ST 27:1;O

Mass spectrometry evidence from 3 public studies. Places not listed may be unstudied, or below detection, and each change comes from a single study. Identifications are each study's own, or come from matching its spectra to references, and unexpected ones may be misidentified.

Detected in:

* 17CM98 cells (Canis lupus familiaris) [1 study]
* Abram cells (Canis lupus familiaris) [1 study]
* Angus cells (Canis lupus familiaris) [1 study]
* Bliley cells (Canis lupus familiaris) [1 study]
* C2 cells (Canis lupus familiaris) [1 study]
* CML10C2 cells (Canis lupus familiaris) [1 study]
* CML6M cells (Canis lupus familiaris) [1 study]
* CMT12 cells (Canis lupus familiaris) [1 study]
* CMT27 cells (Canis lupus familiaris) [1 study]
* CTAC cells (Canis lupus familiaris) [1 study]
* Cindy-HSA cells (Canis lupus familiaris) [1 study]
* D17 cells (Canis lupus familiaris) [1 study]
* DH82 cells (Canis lupus familiaris) [1 study]
* Den-HSA cells (Canis lupus familiaris) [1 study]
* Gracie cells (Canis lupus familiaris) [1 study]
* HMPOS cells (Canis lupus familiaris) [1 study]
* Jones cells (Canis lupus familiaris) [1 study]
* Kinsey cells (Canis lupus familiaris) [1 study]
* McKinley cells (Canis lupus familiaris) [1 study]
* Moresco cells (Canis lupus familiaris) [1 study]
* Nike cells (Canis lupus familiaris) [1 study]
* OS24 cells (Canis lupus familiaris) [1 study]
* OSA8 cells (Canis lupus familiaris) [1 study]
* PARKS cells (Canis lupus familiaris) [1 study]
* SB cells (Canis lupus familiaris) [1 study]
* STSA-1 cells (Canis lupus familiaris) [1 study]
* Tyler1 cells (Canis lupus familiaris) [1 study]
* Tyler2 cells (Canis lupus familiaris) [1 study]
* Yamane cells (Canis lupus familiaris) [1 study]
* HCT116 spheroids (Homo sapiens) [1 study]
* HT-29 spheroids (Homo sapiens) [1 study]
* blood plasma (Rattus norvegicus) [1 study]